# Oryza sativa GF14F (14-3-3-like protein GF14-F)

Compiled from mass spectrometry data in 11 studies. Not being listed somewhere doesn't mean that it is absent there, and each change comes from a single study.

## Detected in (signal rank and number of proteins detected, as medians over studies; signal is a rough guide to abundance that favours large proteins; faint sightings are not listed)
• seedling; no. 34 of 4200 (1 study)
• anther; no. 25 of 1700 (1 study)
• cultured cells; no. 36 of 1900 (1 study)
• shoot (Oryza sativa with Rhizoctonia solani); no. 57 of 4300 (1 study)
• shoot; no. 61 of 4300 (1 study)
• leaf; no. 140 of 2900 (7 studies, 50 to 970)
• leaf (Oryza sativa with Schizotetranychus oryzae); no. 80 of 510 (1 study)
• seed; no. 860 of 6000 (1 study)
• leaf (Oryza sativa with Magnaporthe oryzae); no. 1100 of 2300 (1 study)

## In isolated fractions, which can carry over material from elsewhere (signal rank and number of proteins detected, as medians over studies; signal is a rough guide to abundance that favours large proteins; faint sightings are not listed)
• shoot, extracellular vesicles; no. 40 of 3900 (1 study)
• shoot, extracellular vesicles (Oryza sativa with Rhizoctonia solani); no. 64 of 3300 (1 study)